SPRY domain containing 3 (Spryd3) in Mus musculus [E9Q9B3]

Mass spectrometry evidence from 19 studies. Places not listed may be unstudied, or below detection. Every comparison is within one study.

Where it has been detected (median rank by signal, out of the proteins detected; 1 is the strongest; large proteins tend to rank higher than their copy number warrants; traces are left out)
  mast cells | #2100 of 6600 (1 study)
  MIN6 cells | #2800 of 8300 (1 study)
  mini-oocytes | #3300 of 6000 (1 study)
  full-grown oocytes | #2800 of 4200 (1 study)
  IMG microglial cells | #4000 of 8100 (1 study)
  lung | #4700 of 9700 (1 study)
  glomeruli | #4900 of 9700 (1 study)
  cytotoxic T cells | #4500 of 6600 (1 study)
  hippocampus | #4800 of 7300 (3 studies, 3700 to 4900)
  ML-1 cells | #4800 of 7100 (1 study)
  testis | #4800 of 7200 (1 study)
  cerebral cortex | #5200 of 7500 (2 studies, 4400 to 6000)
  thalamus | #6000 of 8800 (1 study)

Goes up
  CYLD-deficient vs wild-type, day 4 of reprogramming, in mouse embryonic fibroblasts and early iPSC colonies during reprogramming with Yamanaka factors: 1.8x (n=3)
  450 mOsm/l medium vs 350 mOsm/l control, both at 37 °C, in quiescent primary lung fibroblasts from mice, grown to confluence in culture: 1.5x (n=2)
  postnatal day 5 vs day 2, in oocytes isolated from mouse ovaries: 5.1x (n=6)

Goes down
  anti-CD40 (40 h) vs naive, in B cells purified from lymph nodes of adult C57BL/6 mice: 6.8x (n=3)
  anti-IgM (40 h) vs naive, in B cells purified from lymph nodes of adult C57BL/6 mice: 4.7x (n=3)
  anti-IgM + anti-CD40 (40 h) vs naive, in B cells purified from lymph nodes of adult C57BL/6 mice: 3.3x (n=3)
  anti-IgM + anti-CD40 + IL-4 (40 h) vs naive, in B cells purified from lymph nodes of adult C57BL/6 mice: 2.5x (n=3)
  LPS (24 h) vs untreated, in wild type cells, in immortalized adult-derived mouse microglial (IMG) cells: 1.6x (n=3)